**Hexosamine pathway metabolites in Drosophila melanogaster bodies at ZT16 after feeding at an unnatural versus natural time of day**

Adult fruit flies on a 12 h light:12 h dark cycle were restricted to food either from ZT21 to ZT3, their natural feeding time, or from ZT9 to ZT15, an unnatural time, for six days, with water agar otherwise. Bodies without heads were collected at ZT16. Hexosamine biosynthetic pathway intermediates were measured by targeted HILIC LC-MS/MS. This pathway supplies UDP-N-acetylglucosamine for protein O-GlcNAcylation, a modification that follows feeding rhythms.

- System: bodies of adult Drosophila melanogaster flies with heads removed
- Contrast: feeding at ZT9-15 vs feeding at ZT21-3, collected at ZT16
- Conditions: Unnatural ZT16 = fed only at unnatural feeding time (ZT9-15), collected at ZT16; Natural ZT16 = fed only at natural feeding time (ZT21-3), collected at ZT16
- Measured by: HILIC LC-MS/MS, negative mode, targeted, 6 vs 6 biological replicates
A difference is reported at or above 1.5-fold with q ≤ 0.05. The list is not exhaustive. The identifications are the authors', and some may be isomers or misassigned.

Of 7 compounds tested, 1 was higher and none lower in “Unnatural ZT16” than in “Natural ZT16”.

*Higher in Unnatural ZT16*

| molecule | fold change | consistent replicates | q |
| --- | --- | --- | --- |
| Glucose 6-phosphate | 1.5× | 6/6 | 0.0002 |

Glucose 6-phosphate, the glycolytic entry point upstream of the hexosamine branch, is higher in the unnatural-time group. At ZT16 the unnatural-time group has just come off its feeding window, whereas the natural-time group has been fasting since ZT3, so recent food intake is a likely explanation.